ftsB, Cell division protein FtsB, Pseudomonas aeruginosa

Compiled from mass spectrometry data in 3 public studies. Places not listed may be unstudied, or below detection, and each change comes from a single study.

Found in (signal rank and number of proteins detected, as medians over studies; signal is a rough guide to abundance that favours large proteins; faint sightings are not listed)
- cultured cells (Pseudomonas aeruginosa with Pseudomonas phage phiKZ): #1800 of 3300 (1 study)
- cultured cells: #2200 of 3700 (2 studies, 1700 to 2800)

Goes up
- Pseudomonas aeruginosa clinical isolate LESB58 grown in cation-adjusted Mueller-Hinton broth | carbenicillin (4 h) vs untreated 4 h control | 3.5× (n=4)